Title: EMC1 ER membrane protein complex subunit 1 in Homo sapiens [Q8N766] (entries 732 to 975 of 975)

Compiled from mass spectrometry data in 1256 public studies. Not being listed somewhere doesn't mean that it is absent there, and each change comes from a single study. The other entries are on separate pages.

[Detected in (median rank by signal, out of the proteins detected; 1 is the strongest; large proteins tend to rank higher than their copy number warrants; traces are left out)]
stem cell-derived islets [rank 3100 of 4700 (1 study)]
naive T cells [rank 3400 of 5400 (1 study)]

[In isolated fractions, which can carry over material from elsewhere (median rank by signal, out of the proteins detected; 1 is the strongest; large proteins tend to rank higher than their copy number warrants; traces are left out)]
HEK293T cells, REEP5-positive ER membrane vesicles [rank 63 of 3700 (1 study)]
lung adenocarcinoma cell lines, membranes [rank 53 of 2200 (1 study)]
PNT2 cells, membranes [rank 69 of 3000 (1 study)]
PC-3 cells, membranes [rank 86 of 4600 (1 study)]
retinal pigment epithelium, mitochondria-enriched fraction [rank 90 of 4100 (1 study)]
HEK293T cells, SEC61b-positive ER membrane vesicles [rank 64 of 1700 (1 study)]
metastatic melanoma tissue, extracellular vesicles [rank 230 of 6000 (1 study)]
HepG2 cells, mitochondria [rank 120 of 1700 (1 study)]
K562 cells, mitochondria [rank 180 of 3100 (1 study)]
A549 cells, early endosomes (Homo sapiens with Influenza A virus) [rank 280 of 7400 (1 study)]
A549 cells, late endosomes (Homo sapiens with Influenza A virus) [rank 330 of 7200 (1 study)]
fibroblasts, organelles (Homo sapiens with Murine respirovirus) [rank 350 of 6700 (1 study)]
fibroblasts, organelles [rank 350 of 6700 (1 study)]
Caco-2 cells, membranes [rank 230 of 2600 (1 study)]
SHEP21N cells, membranes [rank 270 of 3200 (1 study)]
U2OS cells, mitochondria [rank 230 of 2100 (1 study)]
NCI-H358 cells in decellularized lung scaffold, extracellular matrix extract (Homo sapiens with Rattus norvegicus) [rank 290 of 3000 (1 study)]
myeloma cell lines, cell surface [rank 160 of 850 (1 study)]
plasma cells, cell surface [rank 330 of 3500 (1 study)]
fibroblasts, nucleus (Homo sapiens with Murine respirovirus) [rank 460 of 6600 (1 study)]
HEK293T cells, microsomes [rank 450 of 6400 (1 study)]
RPE1 cells, chromatin [rank 390 of 4600 (1 study)]
skin, amyloid fibril extract [rank 260 of 1900 (1 study)]
fibroblasts, nucleus [rank 490 of 6600 (1 study)]
RPMI 8226 cells, cell surface [rank 340 of 2900 (2 studies, 250 to 420)]
Ewing sarcoma xenograft tumors, plasma membrane (Homo sapiens with Mus musculus) [rank 280 of 1800 (1 study)]
glioblastoma cells, mitochondria-associated membranes [rank 590 of 7500 (1 study)]
pancreatic cancer cell lines, nucleus [rank 400 of 2800 (1 study)]
adipocytes, mitochondria [rank 340 of 2000 (1 study)]
trophectoderm stem cells, nanovesicles [rank 350 of 2100 (1 study)]
retina, RIPA buffer extract [rank 530 of 4600 (1 study)]
L363 cells, cell surface [rank 430 of 3000 (1 study)]
BV-173 cells, cell surface [rank 410 of 2500 (1 study)]
iPSC-derived cortical neurons, insoluble fraction [rank 480 of 3200 (1 study)]
HEK293T cells, FUS droplets [rank 420 of 2400 (1 study)]
myeloma plasma cells, cell surface [rank 390 of 2000 (1 study)]
HEK293 cells, soluble fraction [rank 580 of 4300 (1 study)]
iPSC-derived cardiac fibroblast matrix, decellularized extracellular matrix [rank 670 of 5700 (1 study)]
K562 cells, NP-40-soluble fraction [rank 660 of 5400 (1 study)]
fibroblasts, mitochondria [rank 440 of 2300 (1 study)]
SH-SY5Y cells, cell surface [rank 450 of 2300 (1 study)]
K562 cells, mitochondria insoluble fraction [rank 500 of 2700 (1 study)]
SK-N-BE(2)-C cells, plasma membrane [rank 680 of 4900 (1 study)]
HEK293T cells, gel filtration complex fractions [rank 390 of 1500 (1 study)]
SH-SY5Y cells, extracellular neuromelanin-like granules [rank 440 of 1900 (1 study)]
HEK293 cells, mitochondria [rank 600 of 3400 (5 studies, 350 to 1100)]
NB-EBC1 cells, plasma membrane [rank 730 of 5000 (1 study)]
AMO-1 cells, cell surface [rank 530 of 2600 (3 studies, 340 to 610)]
HEK293F cells, microsomes [rank 620 of 3500 (1 study)]
HEK293T cells, mitochondria [rank 550 of 2800 (2 studies, 380 to 720)]
NLF cells, plasma membrane [rank 700 of 4300 (1 study)]
SUP-B15 cells, cell surface [rank 520 of 2300 (1 study)]
MCF7 cells, membrane and organelle fraction [rank 460 of 1800 (1 study)]
Kelly cells, plasma membrane [rank 630 of 3400 (1 study)]
NCI-H358 tumoroids, extracellular matrix extract [rank 550 of 2500 (1 study)]
NCCIT cells, membranes [rank 640 of 3400 (1 study)]
P493-6 cells, membranes [rank 580 of 2700 (1 study)]
SK-N-AS cells, plasma membrane [rank 730 of 4400 (1 study)]
myoblasts, membranes [rank 610 of 3000 (1 study)]
rhabdomyosarcoma cells, membranes [rank 750 of 4500 (1 study)]
Huh7 cells, cytoplasm [rank 850 of 5700 (1 study)]
SH-SY5Y cells, mitochondria [rank 620 of 3000 (1 study)]
HEK293 cells, chromatin [rank 760 of 4500 (1 study)]
MRC-5 cells, membranes [rank 610 of 2800 (1 study)]
NGP cells, plasma membrane [rank 870 of 5500 (1 study)]
TOM-1 cells, cell surface [rank 570 of 2300 (1 study)]
neuroblastoma xenograft, plasma membrane [rank 770 of 4300 (1 study)]
SK-BR-3 cells, membranes [rank 590 of 2500 (1 study)]
IMR-5 cells, plasma membrane [rank 800 of 4500 (1 study)]
HCT116 cells, nucleus [rank 820 of 4700 (1 study)]
EBV B lymphoblastoid cells, cell surface [rank 630 of 2700 (1 study)]
MOLM-13 cells, mitochondria [rank 550 of 2100 (1 study)]
LAPC-4 cells, extracellular vesicles [rank 920 of 5600 (1 study)]
MM.1S cells, cell surface [rank 680 of 2900 (1 study)]
virions (Human betaherpesvirus 5 with Homo sapiens) [rank 600 of 2300 (2 studies, 520 to 680)]
angular gyrus, Sarkosyl-soluble fraction [rank 800 of 4000 (1 study)]
glomerulus, cellular fraction [rank 600 of 2300 (1 study)]
SEM cells, cell surface [rank 620 of 2400 (1 study)]
kidney tubulointerstitium, cellular fraction [rank 570 of 2000 (1 study)]
HEK293 cells, exported nanoparticle-condensate complexes [rank 660 of 2500 (1 study)]
foreskin fibroblasts, cytoplasm [rank 1000 of 5900 (1 study)]
SH-SY5Y cells, plasma membrane [rank 910 of 4600 (1 study)]
angular gyrus, sarkosyl-insoluble fraction [rank 1200 of 7500 (1 study)]
U2OS cells, nucleus [rank 770 of 3100 (1 study)]
cerebral cortex, microvessels [rank 1100 of 6100 (1 study)]
RS4;11 cells, cell surface [rank 720 of 2600 (1 study)]
retina, lysis buffer extract [rank 940 of 4400 (1 study)]
HAP1 cells, mitochondria [rank 740 of 2700 (1 study)]
PC-3 cells, extracellular vesicles [rank 850 of 3600 (1 study)]
foreskin fibroblasts, nucleus [rank 990 of 4500 (1 study)]
NBL-S cells, plasma membrane [rank 1100 of 4800 (1 study)]
HEK293T cells, lysosomes [rank 770 of 2600 (1 study)]
HCT116 cells, mitochondria [rank 790 of 2700 (1 study)]
liver, microsomes [rank 980 of 3800 (1 study)]
KBM-7 cells, chromatin [rank 930 of 3200 (1 study)]
K562 cells, lysosomes [rank 1000 of 3700 (1 study)]
Huh7 cells, nucleus [rank 1100 of 4200 (1 study)]
hippocampus, RIPA buffer extract [rank 1100 of 4200 (1 study)]
engineered vascular tissue, ECM-enriched extract (guanidine) [rank 1800 of 7800 (1 study)]
spinal cord, synaptoneurosomes [rank 1500 of 5500 (1 study)]
engineered vascular tissue, soluble extract [rank 1800 of 8100 (1 study)]
IMR-90 cells, insoluble fraction [rank 1800 of 7300 (1 study)]
naive pluripotent stem cells, chromatin [rank 1700 of 5600 (1 study)]

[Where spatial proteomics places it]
endoplasmic reticulum [Flp-In 293 cells, MRC-5 cells, fibroblasts, HFFF2 cells, U2OS cells, liver, HEK293 cells, SGBS adipocytes, THP-1 cells, iNeurons, CFBE41o- cells, A549 cells]

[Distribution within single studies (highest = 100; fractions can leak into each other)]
thyroid cancer cells 100, central nervous system cancer cell lines 97, upper aerodigestive tract cancer cell lines 83, breast cancer cell lines 75, down to haematopoietic and lymphoid cancer cell lines 40
BT-549 cells 100, HCC1954 cells 81, HCC1937 cells 79, MCF7 cells 78, down to SK-BR-3 cells 53
BV-173 cells cell surface 100, SUP-B15 cells cell surface 63, EBV B lymphoblastoid cells cell surface 49, SEM cells cell surface 46, down to KOPN-8 cells cell surface 14
HL-60 cells 100, U-937 cells 84, MM6 cells 75, Mono-Mac-6 cells 62, down to HEL92.1.7 cells 30
SU.86.86 cells 100, KYSE-270 cells 59, COR-L24 cells 39, TT cells 22
PNT2 cells membranes 100, Caco-2 cells membranes 55, SK-BR-3 cells membranes 21
fractions of trophectoderm stem cells: nanovesicles 100, whole 36, extracellular vesicles 22
LPS141 cells 100, MCF7 cells 95, NCI-H2030 cells 74, SK-MEL-2 cells 71, down to SK-MEL-147 cells 49
HPAC cells 100, PANC-1 cells 84, AsPC-1 cells 84, MIA PaCa-2 cells 54, down to SW1990 cells 37
BT-549 cells 100, MCF10A cells 86, MDA-MB-231 cells 36
fractions of HEK293T cells: REEP5-positive ER membrane vesicles 100, microsomes 12, whole 4
fractions of HEK293T cells: SEC61b-positive ER membrane vesicles 100, microsomes 12, whole 5
fractions of MDA-MB-231 cells: motile vesicles 100, large extracellular vesicles 63, blebbisomes 43, small extracellular vesicles 2

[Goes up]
primary B cells isolated from human peripheral blood and cultured; EBV infection (2 days) vs uninfected: 1.5-fold (n=3)
primary B cells isolated from human peripheral blood and cultured; EBV infection (4 days) vs uninfected: 1.5-fold (n=3)
primary B cells isolated from human peripheral blood and cultured; EBV infection (7 days) vs uninfected: 1.5-fold (n=3)
primary B cells isolated from human peripheral blood and cultured; EBV infection (14 days) vs uninfected: 1.7-fold (n=3)
primary B cells isolated from human peripheral blood and cultured; EBV infection (28 days) vs uninfected: 1.8-fold (n=3)
human bone marrow-derived mesenchymal stromal cells expanded in culture; adipogenic differentiation (14 days) vs undifferentiated: 2-fold (n=5)
extracellular vesicles isolated from the interstitium of human colon tissue; colon tumour vs non-tumour mucosa: 1.7-fold (n=10)
10-week cortical organoids differentiated from human induced pluripotent stem cells vs human induced pluripotent stem cells (UCLiOO017-A-1 line); cortical organoids (BrainPhys medium) vs undifferentiated iPSCs: 1.5-fold (n=3)
cultured human cells; covalent PIN1 inhibitor CL41 vs DMSO: 1.4-fold (n=2)
cultured human cells; covalent PIN1 inhibitor CL71 vs DMSO: 1.3-fold (n=2)
cultured human cells (FamC set); Torin plus ATR inhibitor vs Torin alone: 1.3-fold (n=4)
cultured human cells (FamB set); Torin plus ATR inhibitor vs Torin alone: 1.4-fold (n=4)
human HCT116 colorectal cancer cells; BRG1 knockout after 8 months vs early time point: 1.4-fold (n=2)
human HEK293T cells; MG132 vs DMSO in complete medium: 2.8-fold (n=4)
human HEK293T cells; MG132 vs DMSO in cysteine-free medium: 4-fold (n=4)
human HFF-1 foreskin fibroblasts; HCMV infection (72 h) vs mock, in wild-type cells: 1.7-fold (n=4)
human HT-1080 fibrosarcoma cells; RSL3 vs vehicle (DMSO): 1.3-fold (n=3)
small extracellular vesicles from the supernatant of human iPSC-derived astrocytes; JC polyomavirus infection (day 14) vs mock infection: 3.2-fold (n=4)
small extracellular vesicles from the supernatant of human iPSC-derived astrocytes; JC polyomavirus infection (day 21) vs mock infection: 3.5-fold (n=4)
small extracellular vesicles from the supernatant of human iPSC-derived astrocytes; JC polyomavirus infection (day 28) vs mock infection: 2.2-fold (n=4)
human Ff-I01 iPSCs differentiated into hepatocyte-like cells in 2D culture; day 4 of differentiation vs day 0 iPSCs: 2.6-fold (n=2)
human Ff-I01 iPSCs differentiated into hepatocyte-like cells in 2D culture; day 7 of differentiation vs day 0 iPSCs: 3.3-fold (n=3)
human Ff-I01 iPSCs differentiated into hepatocyte-like cells in 2D culture; day 9 of differentiation vs day 0 iPSCs: 2.7-fold (n=3)
human Ff-I01 iPSCs differentiated into hepatocyte-like cells in 2D culture; day 11 of differentiation vs day 0 iPSCs: 2.6-fold (n=3); this study has 3 more such comparisons
immune cell-depleted cell pellets (tumor, hepatocyte and stromal cells) from liver tissue of patients with hepatocellular carcinoma; hepatocellular carcinoma tumor vs adjacent non-tumorous liver: 2-fold (n=29)
RIPA-soluble protein fraction of human liver tissue; severe alcohol-related hepatitis vs healthy liver: 1.7-fold (n=11)
human LM3 hepatocellular carcinoma cells; MALAT1 knockdown vs negative control: 1.6-fold (n=3)
human LNCaP cells; compound T (48 h) vs DMSO: 1.5-fold (n=3)
monocyte-derived myeloid cells from healthy human blood donors vs monocytes from healthy human blood donors; M1 macrophages vs monocytes: 2-fold (n=3)
monocyte-derived myeloid cells from healthy human blood donors vs monocytes from healthy human blood donors; M2 macrophages vs monocytes: 2.4-fold (n=3)
human pancreatic ductal adenocarcinoma cells; JWJ-01-306 (5 days) vs DMSO: 1.5-fold (n=3)
human pancreatic ductal adenocarcinoma cells; sotorasib plus JWJ-01-306 vs sotorasib alone (5 days): 1.5-fold (n=3)
human ReNcell neural stem cells differentiated into neurons; day 8 vs day 0 of neuronal induction, 3D culture: 1.4-fold (n=2)
human ReNcell neural stem cells differentiated into neurons; day 18 vs day 0 of neuronal induction, 3D culture: 1.5-fold (n=2)
human SH-SY5Y neuroblastoma cells; retinoic acid in 10% FBS for 6 days vs undifferentiated: 1.8-fold (n=3)
human SH-SY5Y neuroblastoma cells; retinoic acid then retinoic acid plus TPA in 10% FBS for 6 days vs undifferentiated: 2-fold (n=3)
human SH-SY5Y neuroblastoma cells; retinoic acid then retinoic acid plus TPA in 3% FBS for 6 days vs undifferentiated: 1.9-fold (n=3)
full-thickness skin biopsies from leg wounds of healthy older adults; 2 days after wounding vs 1 day after wounding: 1.4-fold (n=14)
full-thickness skin biopsies from leg wounds of healthy older adults; 7 days after wounding vs 1 day after wounding: 1.3-fold (n=14)
skin tape strips from adults with moderate-to-severe atopic dermatitis, abrocitinib arm; abrocitinib 4 weeks vs before treatment, lesional skin: 1.5-fold (n=11)
human SW620 colorectal cancer cells; oxaliplatin vs untreated, both with OGT knockdown: 3.1-fold (n=3)
in vitro stimulated primary human T cells; chronic vs acute stimulation at day 8: 1.6-fold (n=3)
PMA-differentiated human THP-1 macrophages; MVA infection (12 h) vs mock-infected (12 h): 1.5-fold (n=2)
PMA-differentiated human THP-1 macrophages; MVA infection with cytosine arabinoside (12 h) vs mock-infected (12 h): 1.4-fold (n=2)
PMA-differentiated human THP-1 macrophages vs human THP-1 cells; PMA-differentiated M0 macrophages vs undifferentiated THP-1 monocytes: 2.2-fold (n=3)

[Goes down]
human 22Rv1 prostate cancer cells vs human RWPE-1 benign prostate epithelial cells; 22Rv1 prostate cancer cells vs benign RWPE-1 cells, both in MEM: 2.1-fold (n=3)
chromatin fraction of human BLaER1 cells; 24 h after induction vs uninduced, both DMSO vehicle: 1.6-fold (n=3)
human BxPC-3 pancreatic ductal adenocarcinoma cells; RS-35d (20 µM, 24 h) vs DMSO vehicle: 2.3-fold (n=3)
chronically stimulated human primary CD8+ T cells expanded in culture; TWS119 (7 µmol/L) vs DMSO: 3.2-fold (n=3)
cultured human cells (FamC set); Torin vs DMSO: 1.5-fold (n=4)
cultured human cells (FamB set); Torin vs DMSO: 1.3-fold (n=4)
human neural stem cells differentiated in culture for 14 days vs human neural stem cells in culture; 14 days of differentiation (PBS) vs undifferentiated: 1.6-fold (n=3)
esophageal biopsies from humans; Barrett's esophagus vs normal esophagus: 2.8-fold (n=5)
human HCT116 colon cancer cells; 20 µM berberine vs DMSO control: 2-fold (n=3, technical repeats)
human HT-29 colorectal adenocarcinoma cells; 25 µM mitragynine (24 h) vs DMSO vehicle: 2.4-fold (n=5)
human HT-29 colorectal adenocarcinoma cells; 50 µM mitragynine (24 h) vs DMSO vehicle: 2-fold (n=5)
H9 human embryonic stem cells differentiating into induced neurons by NGN2 induction; day 6 vs day 0 of neuronal differentiation: 1.4-fold (n=2)
human K029A melanoma cells; chronic BRAF-inhibitor resistant vs parental, both DMSO-treated: 1.3-fold (n=3)
kidney organoids differentiated from human induced pluripotent stem cells; day 34 vs day 22 of differentiation: 1.5-fold (n=3)
human MDA-MB-231 breast cancer cells vs human MCF-10A breast epithelial cells; MDA-MB-231 triple-negative breast cancer cells vs non-tumorigenic MCF-10A cells: 2.4-fold (n=9)
3D neural stem cell spheroids derived from human SBAD2 iPSCs by neural induction vs human SBAD2 induced pluripotent stem cells; day 21 neural stem cells vs day 0 iPSCs: 1.5-fold (n=5)
formalin-fixed paraffin-embedded pancreas tissue from people; acinar cell carcinoma vs normal: 1.5-fold (n=9)
formalin-fixed paraffin-embedded pancreas tissue from people; pancreatoblastoma vs normal: 2.2-fold (n=9)
formalin-fixed paraffin-embedded pancreas tissue from people; pancreatic ductal adenocarcinoma vs normal: 1.6-fold (n=9)
human PC-3 prostate cancer cells; β-boswellic acid (50 µM, 48 h) vs untreated: 1.6-fold (n=3)
sonicate fluid from arthroplasty components removed at revision surgery from people; periprosthetic joint infection vs non-infectious arthroplasty failure: 2.9-fold (n=24)

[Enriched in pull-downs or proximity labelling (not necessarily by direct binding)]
anti-HA pull-downs from human A549 cells constitutively expressing HA-tagged proteins; HA-calnexin pull-down vs HA tag alone, mock-infected: quantified only in CNX mock (n=4)
anti-HA pull-downs from human A549 cells expressing HA-tagged viral proteins; HA-SARS-CoV-2 NSP6 pull-down vs control pull-down: 9.8-fold (n=4)
anti-HA pull-downs of ER-enriched post-mitochondrial fractions from human A549 cells; calnexin-HA pull-down vs untagged-cell pull-down, mock-infected: 22-fold (n=6)
anti-FLAG pull-downs from human AC16 cardiomyocytes; FLAG-PLIN5 pull-down vs FLAG-β-Gal pull-down: quantified only in PLIN5 wt IP (n=3)
anti-FLAG pull-downs from human AC16 cardiomyocytes; FLAG-PLIN5(Δ461-463) pull-down vs FLAG-β-Gal pull-down: quantified only in PLIN5 Δ461-463 IP (n=3)
pull-downs with NeutrAvidin beads from lysates of human bone marrow stromal cells; ppsHA pull-down vs biotin alone: quantified only in ppsHA (n=5)
streptavidin pull-downs of biotinylated proteins from fixed human cultured cells; 45S rRNA FISH+ labeling vs control: quantified only in 45S rRNA FISH+ (n=3)
GFP pull-downs from human cultured epithelial cells; TXNDC15-GFP pull-down vs control IP: 360-fold (n=2)
neutravidin pull-downs of clicked probe-labeled proteins from human epithelial cancer cells; x-alk-TA probe with UV vs without UV: 2.3-fold (n=4)
BioID proximity-labeling pull-downs from human Flp-In T-REx 293 cells; BirA-ADAR1 p110 vs BirA-GFP, both poly(I:C) treated: quantified only in p110 poly(I:C) (n=3)
GFP-Trap pull-downs from doxycycline-induced human Flp-In T-REx 293 cells; GFP-FIP200 pull-down vs GFP alone, complete medium: 10-fold (n=3)
GFP-Trap pull-downs from doxycycline-induced human Flp-In T-REx 293 cells; GFP-FIP200 pull-down vs GFP alone, EBSS starvation for 2 h: 19-fold (n=3)
Strep-Tactin pull-downs from human HEK293 Jump-In cells expressing Strep-HA tagged bait; SLC6A8 wild-type pull-down vs GFP alone: quantified only in SLC6A8 WT (n=2)
streptavidin pull-downs from human HEK293T cell lysate; Ap3A photoaffinity probe with UV vs beads only: quantified only in Ap3A probe (n=3)
streptavidin pull-downs from human HEK293T cell lysate; Ap3A photoaffinity probe vs control compound con-1: quantified only in Ap3A probe (n=3)
streptavidin pull-downs from human HEK293T cell lysate; Ap3A photoaffinity probe with UV vs without UV: quantified only in Ap3A probe (n=3)
anti-GFP BiCAP pull-downs from human HEK293T cells co-expressing V1 and V2 constructs; FAM134B BiCAP pull-down vs control vector pull-down: 2.9-fold (n=3)
anti-GFP BiCAP pull-downs from human HEK293T cells co-expressing V1 and V2 constructs; FAM134B BiCAP pull-down vs control vector pull-down, both with Torin 1: 4.2-fold (n=3)
pull-downs of SFB-tagged proteins from human HEK293T cells; SFB-FAM134B pull-down vs SFB-empty pull-down, both with non-targeting siRNA: 22-fold (n=3)
streptavidin pull-downs of biotinylated proteins from human HEK293T cells transiently expressing APEX2 fusion proteins; GPER1-APEX2 proximity labelling vs APEX2-NES control: 10-fold (n=3)
streptavidin pull-downs of biotinylated proteins from human HEK293T cells transiently expressing APEX2 fusion proteins; GPER1-APEX2 with estradiol vs APEX2-NES control: 11-fold (n=3)
anti-FLAG pull-downs from human HEK293T cells co-expressing PLD3 and FICD; PLD3-FLAG pull-down vs untagged PLD3 control: 11-fold (n=3)
human HEK293T cells expressing EMC3-mScarlet epitope-tag constructs; ER-tag anti-HA IP vs control-tag IP: 40-fold (n=3)
streptavidin pull-downs from ER membrane fractions of human HEK293T cells treated with oleic acid; TurboID-TMEM120A vs TurboID-NES: 5.2-fold (n=3)
KMT2A-rearranged B-cell precursor acute lymphoblastic leukemia patient-derived xenograft cells isolated from spleens of NSG mice; surface biotinylation pull-down vs non-biotinylated control: 2.5-fold (n=11)
biotin-azide Neutravidin pull-downs of photo-crosslinked probe-labelled proteins from human SJSA-1 cells; OB-b3 probe (1 µM) vs null probe (20 µM): quantified only in OB-b3 probe (n=4)
biotin-azide Neutravidin pull-downs of photo-crosslinked probe-labelled proteins from human SJSA-1 cells; PP-2 probe (5 µM) vs null probe (20 µM): quantified only in PP-2 probe (n=4)
streptavidin-type (NeutrAvidin) enrichment of probe-labelled proteins from human SJSA-1 cells; OB-b3 probe vs parent compound OB-b alone: quantified only in probe (n=4)
biotin-neutravidin enrichments of photo-crosslinked, clicked proteins from human SJSA-1 osteosarcoma cells; probe PP-2 vs parent compound without probe: quantified only in probe (n=4)
pull-downs from nuclear and chromatin lysates of human THP-1 cells; CDK11 pull-down vs rabbit IgG, OTS964-treated cells: quantified only in CDK11 OTS964 (n=3)
BioID proximity-labelled proteins from human T-REx HEK293 cells; Env BioID vs negative control: 10-fold (n=4)
BioID proximity-labelled proteins from human T-REx HEK293 cells; NS2A BioID vs negative control: 34-fold (n=3)
BioID proximity-labelled proteins from human T-REx HEK293 cells; NS2B BioID vs negative control: 20-fold (n=4)
BioID proximity-labelled proteins from human T-REx HEK293 cells; NS4A BioID vs negative control: 36-fold (n=4)
BioID proximity-labelled proteins from human T-REx HEK293 cells; NS4B BioID vs negative control: 27-fold (n=4)
anti-GFP pull-downs from human U2OS cells; GFP-FAM134B pull-down vs GFP alone: 2.5-fold (n=3)

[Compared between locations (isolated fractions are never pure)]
extracellular vesicles isolated by density gradient from postmortem brain tissue of individuals with Alzheimer's disease; density fraction 4 (endo-lysosomal-enriched EVs) vs fraction 1 (plasma membrane-enriched EVs): 2.8-fold higher (n=8)
extracellular vesicles isolated by density gradient from postmortem brain tissue of individuals with Alzheimer's disease; density fraction 7 (mitochondria-enriched EVs) vs fraction 4 (endo-lysosomal-enriched EVs): 2.2-fold higher (n=8)
extracellular vesicles isolated by density gradient from postmortem brain tissue of individuals with Alzheimer's disease; density fraction 8 vs fraction 1: 5.5-fold higher (n=5)
Homo sapiens CD4+ T cells; membrane/organelle fraction vs cytosol, resting cells: 3-fold higher (n=3)
cortical brain tissue of healthy adult humans; isolated cerebral vessels vs bulk cortical tissue: 2.9-fold higher (n=4)
Homo sapiens cultured cells; nucleus vs cytoplasm in mock-infected cells: 4.3-fold lower (n=4)
Homo sapiens; fibroblasts vs embryonic stem cells: 1.6-fold higher (n=3)
Homo sapiens HBMEC/ciB cells; plasma membrane vs crude membrane in HBMEC/ciB cells: 1.6-fold lower (n=3)
Homo sapiens hCMEC/D3 cells; plasma membrane vs crude membrane in hCMEC/D3 cells: 1.6-fold lower (n=3)
Homo sapiens; HCT116 vs HCT15 cells, both with BSA vehicle: 1.6-fold lower (n=6)
human HEK293T cells expressing cleavable epitope-tagged REEP5; microsomes vs cell lysate: 2.3-fold higher (n=3)
human HEK293T cells expressing cleavable epitope-tagged SEC61b; microsomes vs cell lysate: 2.2-fold higher (n=3)
Homo sapiens; hepatic stellate cells vs hepatocytes: 1.8-fold higher (n=3)
Homo sapiens; KURAMOCHI vs CAOV3 cells: 1.6-fold lower (n=6)
Homo sapiens; MCF-7 vs HEK293 cells: 1.6-fold higher (n=3)
extracellular vesicles from human MDA-MB-231 breast cancer cells; MoVes vs small EVs: 51-fold higher (n=3)
Homo sapiens; monocytes vs CD8+ T cells: 2.3-fold higher (n=4)
human neural stem cells; nucleus vs cytosol: 1.6-fold higher (n=4)
Homo sapiens; stroma vs tumor epithelium: 1.6-fold lower (n=15)
Homo sapiens; RKO cells vs iPSCs: 1.3-fold higher (n=3)
Homo sapiens trophectoderm stem cells; extruded nanovesicles vs whole cell lysate: 2.5-fold higher (n=5)
Homo sapiens trophectoderm stem cells; extracellular vesicles vs whole cell lysate: 1.5-fold lower (n=6)

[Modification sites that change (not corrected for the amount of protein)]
K776 acetylation (Q8N766): human HAP1 cells; MS-275 (3 µM, 24 h) vs untreated: 1.3-fold higher (n=3)